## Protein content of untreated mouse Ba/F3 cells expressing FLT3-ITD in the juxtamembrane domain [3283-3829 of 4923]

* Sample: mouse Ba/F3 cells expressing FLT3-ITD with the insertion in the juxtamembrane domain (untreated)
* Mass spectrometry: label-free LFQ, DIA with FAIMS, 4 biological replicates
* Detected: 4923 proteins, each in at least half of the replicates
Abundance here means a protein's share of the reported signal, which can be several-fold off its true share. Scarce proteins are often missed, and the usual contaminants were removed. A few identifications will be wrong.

* Ldah	20 ppm
* Ttn	20 ppm, seen in 2 of 4
* Ppcs	20 ppm, seen in 3 of 4
* Synj1	20 ppm
* Enpp4	20 ppm
* Espl1	20 ppm
* Upf3b	20 ppm
* Iws1	20 ppm
* Pex16	20 ppm
* Kifbp	20 ppm
* Gmpr	20 ppm
* Nol9	20 ppm
* Iqgap3	20 ppm
* Ghitm	20 ppm, seen in 3 of 4
* Osbpl9	20 ppm
* Appl2	20 ppm
* Bltp3b	20 ppm
* Rbms1	20 ppm
* Pten	20 ppm
* Acp6	20 ppm
* Helz	20 ppm
* Ppp1r18	20 ppm
* Taf10	20 ppm, seen in 3 of 4
* Arhgap25	20 ppm
* Trmt11	20 ppm
* Skap2	20 ppm
* Isca2	20 ppm, seen in 3 of 4
* Arid4b	20 ppm
* Kin	20 ppm
* Sumf2	20 ppm
* Vps53	20 ppm
* Bicd2	20 ppm
* Lrrk1	20 ppm
* Casp2	20 ppm
* Ube2g1	20 ppm, seen in 3 of 4
* Atp11c	20 ppm
* Numb	20 ppm
* Man1a2	20 ppm, seen in 3 of 4
* Orc4	20 ppm
* Rictor	20 ppm
* Fam111a	20 ppm
* Prmt9	20 ppm
* Dyrk1a	20 ppm
* Rabep2	20 ppm
* Larp4b	20 ppm, seen in 3 of 4
* Racgap1	20 ppm
* Zmym3	20 ppm
* Atxn3	20 ppm
* Cnot11	20 ppm
* Stim2	20 ppm
* Sumo2	19 ppm, seen in 2 of 4
* Ift22	19 ppm
* Cog7	19 ppm
* Lsm8	19 ppm
* Tab2	19 ppm
* Wasf2	19 ppm
* Apip	19 ppm
* Ap1s1	19 ppm
* Mydgf	19 ppm, seen in 2 of 4
* Alg9	19 ppm
* Gpatch8	19 ppm
* Relch	19 ppm
* Klhl22	19 ppm
* Ccnb1	19 ppm
* Exosc2	19 ppm
* Rgs19	19 ppm
* Gapt	19 ppm
* Ergic3	19 ppm, seen in 3 of 4
* Atm	19 ppm
* Vwa8	19 ppm
* Gpn3	19 ppm
* Atr	19 ppm
* Ciao3	19 ppm
* Fto	19 ppm
* Nxn	19 ppm, seen in 3 of 4
* Dpcd	19 ppm
* Rab4b	19 ppm
* Mrps25	19 ppm
* Eri3	19 ppm
* Icam2	19 ppm
* Armc1	19 ppm
* Lrrfip2	19 ppm
* Ercc4	19 ppm
* Sec14l2	19 ppm
* Helz2	19 ppm
* Amfr	19 ppm
* Cwf19l2	19 ppm
* Nsrp1	19 ppm
* Wtap	19 ppm, seen in 3 of 4
* Stxbp3	19 ppm
* Mgmt	19 ppm, seen in 3 of 4
* Rabif	19 ppm, seen in 3 of 4
* Pi4k2a	19 ppm
* Gtf3c4	19 ppm
* Wdr70	19 ppm
* Cdk5rap3	19 ppm
* Pex14	19 ppm
* Men1	19 ppm
* Med29	19 ppm
* Supv3l1	19 ppm
* Golim4	19 ppm
* Dnajc24	19 ppm
* Ergic2	19 ppm
* Csnk1d	19 ppm, seen in 3 of 4
* Bod1l	19 ppm
* Mtnd4	19 ppm
* Mepce	19 ppm
* Qrich1	19 ppm, seen in 3 of 4
* R3hdm1	19 ppm
* Efr3a	19 ppm
* Q8C5K5 (Uncharacterized protein CXorf38 homolog)	19 ppm
* Hira	19 ppm
* Tprg1l	19 ppm, seen in 3 of 4
* Mrpl14	19 ppm
* Tyw1	19 ppm
* Isg20l2	19 ppm
* Txnip	19 ppm
* Plin2	19 ppm
* Med19	19 ppm, seen in 3 of 4
* Rbck1	19 ppm
* Taf5	19 ppm
* Slc9a1	19 ppm
* Nelfa	19 ppm
* Mff	19 ppm
* Ufm1	19 ppm, seen in 2 of 4
* Gcc2	19 ppm
* Mrpl19	19 ppm
* Paxbp1	19 ppm
* Rab31	19 ppm
* Rars2	19 ppm
* Pdp1	18 ppm
* Arhgap30	18 ppm
* Zwilch	18 ppm
* Muc13	18 ppm
* Golph3	18 ppm
* Thoc7	18 ppm, seen in 3 of 4
* Map2k7	18 ppm
* Nkap	18 ppm, seen in 3 of 4
* Cep43	18 ppm, seen in 3 of 4
* Nsmce4a	18 ppm
* Zwint	18 ppm
* Polr1g	18 ppm, seen in 3 of 4
* Ntmt1	18 ppm
* Wdr6	18 ppm
* Gnpda1	18 ppm
* Eif2ak2	18 ppm, seen in 3 of 4
* Taok1	18 ppm
* Tpm1	18 ppm, seen in 2 of 4
* Washc1	18 ppm, seen in 3 of 4
* Cr1l	18 ppm
* Nubp1	18 ppm
* Tfb1m	18 ppm
* Cryzl1	18 ppm
* Cog6	18 ppm
* Letmd1	18 ppm
* Prmt6	18 ppm
* Gga2	18 ppm
* rp9	18 ppm
* Pdzd11	18 ppm
* Irf2bp1	18 ppm
* Card9	18 ppm
* Kidins220	18 ppm
* Emc2	18 ppm
* Mrps11	18 ppm
* Mrpl16	18 ppm
* Dmap1	18 ppm
* Dapp1	18 ppm
* Tbxas1	18 ppm
* Raf1	18 ppm
* Dvl2	18 ppm, seen in 3 of 4
* Anapc10	18 ppm
* Smyd2	18 ppm
* Irag2	18 ppm
* Gstz1	18 ppm
* Arhgap5	18 ppm
* Ttpal	18 ppm
* Eif4enif1	18 ppm
* Map1a	18 ppm
* Chd1l	18 ppm
* Usp3	18 ppm
* Akap1	18 ppm
* Psmb10	18 ppm
* Tut4	18 ppm
* Uri1	18 ppm
* Mrpl58	18 ppm
* Tap1	18 ppm
* Ccnb2	18 ppm
* Rbm22	18 ppm
* Tom1l1	18 ppm
* Dph1	17 ppm
* Cdk5rap2	17 ppm
* Psmd9	17 ppm
* Pms1	17 ppm
* Prpf18	17 ppm
* Asap1	17 ppm
* Phf10	17 ppm, seen in 3 of 4
* Dguok	17 ppm
* Rexo2	17 ppm
* Kri1	17 ppm
* Steap3	17 ppm
* Mrps12	17 ppm, seen in 3 of 4
* Ube2f	17 ppm
* Nr3c1	17 ppm
* Cpsf4	17 ppm, seen in 3 of 4
* Zmym2	17 ppm
* Ppp4r1	17 ppm
* Surf4	17 ppm, seen in 2 of 4
* Vps4a	17 ppm
* Mipep	17 ppm
* Nck1	17 ppm
* Haus6	17 ppm
* Vps50	17 ppm
* Wdr7	17 ppm
* Dag1	17 ppm
* Ect2	17 ppm
* Ankle2	17 ppm
* Pld3	17 ppm
* Plaat3	17 ppm
* Mblac1	17 ppm, seen in 3 of 4
* Psme3ip1	17 ppm
* 1600014C10Rik	17 ppm, seen in 3 of 4
* Hcfc2	17 ppm
* Csgalnact2	17 ppm
* Mgat1	17 ppm
* Trmt10a	17 ppm
* Egfl7	17 ppm
* Hbs1l	17 ppm
* Pik3r4	17 ppm
* Custos	17 ppm
* Pcyt2	17 ppm, seen in 3 of 4
* Wdr89	17 ppm
* Syvn1	17 ppm, seen in 3 of 4
* Nagpa	17 ppm
* Nup37	17 ppm, seen in 3 of 4
* Stn1	17 ppm
* Tbc1d22b	17 ppm
* Keap1	17 ppm
* Mitd1	17 ppm, seen in 3 of 4
* Ehbp1l1	17 ppm
* Kpna6	17 ppm, seen in 3 of 4
* F2r	17 ppm, seen in 2 of 4
* Ep300	17 ppm
* Dcp2	17 ppm
* Recql	17 ppm
* Mkrn2	17 ppm
* Spast	17 ppm
* Fbxo38	17 ppm
* Tor1aip2	17 ppm
* Med20	17 ppm
* Ate1	17 ppm
* Gins2	17 ppm
* Acap2	17 ppm
* Gga3	17 ppm
* Acad11	17 ppm
* Pex1	17 ppm
* Copz1	17 ppm, seen in 3 of 4
* Cnp	17 ppm
* Zyg11b	16 ppm
* Phykpl	16 ppm
* Pdxp	16 ppm
* Elp5	16 ppm
* Vipas39	16 ppm
* Oard1	16 ppm
* Mospd2	16 ppm
* Sdsl	16 ppm
* Lamtor5	16 ppm, seen in 2 of 4
* Cenpf	16 ppm
* Bap1	16 ppm
* Dnajc15	16 ppm
* Sugp1	16 ppm
* Itpk1	16 ppm
* Iah1	16 ppm
* Brd8	16 ppm
* Usp48	16 ppm
* Vmp1	16 ppm, seen in 3 of 4
* Ntpcr	16 ppm
* Naa40	16 ppm
* Grk6	16 ppm
* Stk3	16 ppm
* Nosip	16 ppm
* Tkfc	16 ppm
* Tmem11	16 ppm
* Sirt2	16 ppm
* Irak4	16 ppm, seen in 3 of 4
* Trim56	16 ppm
* Prcp	16 ppm
* Mtrr	16 ppm
* Mideas	16 ppm
* Hmmr	16 ppm
* Ranbp10	16 ppm
* Clp1	16 ppm, seen in 3 of 4
* Coa7	16 ppm
* Terf2	16 ppm
* Pofut2	16 ppm
* Adap1	16 ppm
* Dhps	16 ppm
* Lman2l	16 ppm
* Hs2st1	16 ppm
* Dusp12	16 ppm
* Pi4kb	16 ppm
* Dok3	16 ppm
* Mrps28	16 ppm
* Ttc5	16 ppm
* Xylb	16 ppm
* Fbxo21	16 ppm
* Pdcl3	16 ppm
* Arfgap3	16 ppm, seen in 3 of 4
* Mrpl11	16 ppm, seen in 3 of 4
* Vcpkmt	16 ppm
* Nfyc	16 ppm
* Derl1	16 ppm, seen in 3 of 4
* Abhd4	16 ppm
* Nbas	16 ppm
* Nsmce1	16 ppm
* Smg8	16 ppm
* Inpp1	16 ppm
* Usp38	16 ppm
* Commd10	15 ppm, seen in 3 of 4
* Prelid1	15 ppm
* Mrpl20	15 ppm
* Tmem9b	15 ppm, seen in 3 of 4
* Gtf2h2	15 ppm
* Slc39a4	15 ppm
* Pkn2	15 ppm
* Mfsd10	15 ppm, seen in 3 of 4
* Znf330	15 ppm
* Phc2	15 ppm
* Ubxn4	15 ppm, seen in 3 of 4
* Actr3b	15 ppm, seen in 3 of 4
* Surf1	15 ppm, seen in 3 of 4
* Ggt7	15 ppm
* Tk1	15 ppm
* Dtx3l	15 ppm
* Pdcl	15 ppm
* Kiaa1671	15 ppm
* Ddx50	15 ppm
* Haus3	15 ppm
* Dennd4b	15 ppm
* Actr8	15 ppm
* Notch2	15 ppm
* Arap3	15 ppm
* Wdr76	15 ppm
* Uba7	15 ppm
* Auh	15 ppm
* Naaa	15 ppm, seen in 3 of 4
* Gfm2	15 ppm
* Tcf3	15 ppm, seen in 3 of 4
* Sqle	15 ppm
* Ccdc86	15 ppm
* Dtd2	15 ppm
* Gipc1	15 ppm
* Hacl1	15 ppm
* Gm2a	15 ppm, seen in 3 of 4
* Hsd17b7	15 ppm, seen in 3 of 4
* Tsc22d2	15 ppm, seen in 3 of 4
* Mindy3	15 ppm
* Plxdc2	15 ppm
* Vezf1	15 ppm
* Pstpip1	15 ppm
* Med8	15 ppm
* Nfatc2ip	15 ppm
* Cdc45	15 ppm
* Cog8	15 ppm
* Ccnk	15 ppm, seen in 2 of 4
* Mllt1	15 ppm
* Tmbim6	15 ppm
* Phka2	15 ppm
* Chst12	15 ppm
* Gale	15 ppm
* Pde3b	15 ppm
* Ppp1r12c	15 ppm
* D8Ertd738e	15 ppm, seen in 3 of 4
* Stau1	15 ppm
* Setd1a	15 ppm
* Uimc1	15 ppm
* Ndufaf7	15 ppm
* Sap30bp	15 ppm
* Bptf	15 ppm
* Mccc2	15 ppm
* FRRS1	15 ppm
* Slc30a5	15 ppm, seen in 3 of 4
* Tor1b	15 ppm
* Mfn2	15 ppm
* Pask	15 ppm
* Nfkb1	15 ppm
* Hscb	14 ppm, seen in 3 of 4
* Ubxn6	14 ppm
* Znf598	14 ppm
* Haus8	14 ppm, seen in 3 of 4
* Spen	14 ppm
* Ppp3cb	14 ppm
* Cep85	14 ppm
* Usp36	14 ppm
* Zfand1	14 ppm
* Gtf2h1	14 ppm, seen in 3 of 4
* Egln1	14 ppm
* Pik3c3	14 ppm
* Zbtb16	14 ppm
* Xxylt1	14 ppm
* Zc3hav1l	14 ppm
* Q5EBG8 (Uncharacterized protein C1orf50 homolog)	14 ppm, seen in 3 of 4
* Bub1	14 ppm
* Cetn3	14 ppm, seen in 3 of 4
* Noa1	14 ppm
* Mfn1	14 ppm
* Mtr	14 ppm, seen in 3 of 4
* Kptn	14 ppm
* Fgd2	14 ppm
* B4galt1	14 ppm, seen in 3 of 4
* Peak1	14 ppm
* Znf148	14 ppm
* Fhod1	14 ppm
* Chkb	14 ppm
* Stx17	14 ppm
* Plcg1	14 ppm
* Exosc1	14 ppm
* Tlk2	14 ppm
* Tle4	14 ppm
* Csf2rb	14 ppm
* Trip10	14 ppm
* Pex6	14 ppm
* Tm9sf4	14 ppm, seen in 2 of 4
* Gpatch1	14 ppm
* Crot	14 ppm
* Becn1	14 ppm
* Ift25	14 ppm, seen in 3 of 4
* Mrpl49	14 ppm, seen in 3 of 4
* Endod1	14 ppm
* Ngly1	14 ppm
* Anks1a	14 ppm
* Lyn	14 ppm
* Crk	14 ppm
* Eny2	14 ppm, seen in 2 of 4
* Mroh1	14 ppm
* Gfer	14 ppm
* Zhx2	14 ppm
* Dnajc21	14 ppm
* Ptcd2	14 ppm
* Pacc1	14 ppm, seen in 3 of 4
* Ireb2	14 ppm
* Pja2	14 ppm
* R3hcc1l	14 ppm
* Faah	14 ppm
* Dtnbp1	14 ppm
* Clptm1	14 ppm
* Trappc4	14 ppm
* Tma16	14 ppm, seen in 2 of 4
* Pgs1	14 ppm
* Arhgef40	14 ppm
* Eif4a2	14 ppm
* Pfkfb3	14 ppm
* Rrp8	14 ppm, seen in 3 of 4
* Znf800	14 ppm
* Txndc15	14 ppm, seen in 3 of 4
* Uap1	14 ppm, seen in 3 of 4
* Slbp	14 ppm, seen in 3 of 4
* Mrm3	14 ppm
* Cd300lf	14 ppm, seen in 2 of 4
* Kdm4c	14 ppm
* Map3k4	14 ppm, seen in 3 of 4
* Dsn1	14 ppm
* Cfap36	14 ppm, seen in 3 of 4
* Cfap20	14 ppm
* Gtf2h4	14 ppm
* Dnase2	14 ppm
* Angpt1	14 ppm
* Ccm2	14 ppm
* Hars2	14 ppm
* Mtmr1	14 ppm
* Dync1li2	14 ppm, seen in 3 of 4
* Bpnt2	14 ppm
* Chid1	14 ppm, seen in 3 of 4
* Lamtor2	14 ppm
* Rmnd5a	13 ppm, seen in 3 of 4
* Casp9	13 ppm
* Atp13a3	13 ppm
* Ccdc9	13 ppm
* Tipin	13 ppm
* Aldh4a1	13 ppm, seen in 3 of 4
* Ctc1	13 ppm
* Bacc1	13 ppm, seen in 2 of 4
* Ncaph2	13 ppm
* Sik3	13 ppm
* Nol12	13 ppm, seen in 3 of 4
* Snip1	13 ppm
* Ckap2	13 ppm
* Stat2	13 ppm
* Pmf1	13 ppm
* Senp7	13 ppm
* Mkln1	13 ppm
* Ccdc12	13 ppm, seen in 3 of 4
* Abcb10	13 ppm
* Myd88	13 ppm
* Rad51	13 ppm
* Cbx8	13 ppm
* Arhgap19	13 ppm
* Ankzf1	13 ppm
* Hectd4	13 ppm, seen in 3 of 4
* Nars2	13 ppm
* Nudt19	13 ppm
* Irf2	13 ppm
* Ubl7	13 ppm
* Pars2	13 ppm
* Lars2	13 ppm
* Slc30a9	13 ppm
* Wdr91	13 ppm
* Polrmt	13 ppm
* Map4k1	13 ppm
* Mrpl54	13 ppm
* Haus1	13 ppm
* Runx1	13 ppm
* Fam32a	13 ppm, seen in 3 of 4
* Ell	13 ppm
* Chmp7	13 ppm
* Stx5	13 ppm
* Zfp91	13 ppm, seen in 3 of 4
* Polr3a	13 ppm
* Scamp1	13 ppm, seen in 3 of 4
* Fn3krp	13 ppm
* Ralbp1	13 ppm, seen in 3 of 4
* Drosha	13 ppm
* Exoc6	13 ppm
* Abr	13 ppm
* Trappc2l	13 ppm, seen in 3 of 4
* Cdca8	13 ppm, seen in 2 of 4
* Hltf	13 ppm
* Csnk1g3/Csnk1g2	13 ppm
* Rbm38/Rbm24	13 ppm
* Hdac4	13 ppm, seen in 3 of 4
* Znf22	13 ppm
* Mapkapk3	13 ppm
* Map3k7	13 ppm
* Rcc1l	13 ppm
* Aasdhppt	13 ppm
* Kif13b	13 ppm
* Tbc1d22a	13 ppm, seen in 3 of 4
* Sqstm1	13 ppm, seen in 3 of 4
* Aamp	13 ppm
* Man1b1	13 ppm
* Ubfd1	13 ppm
* Mrpl55	13 ppm
* Senp1	13 ppm
* Slc1a4	13 ppm
* Ccdc137	13 ppm
* Aurka	13 ppm
* Suv39h1	13 ppm
* Taf2	13 ppm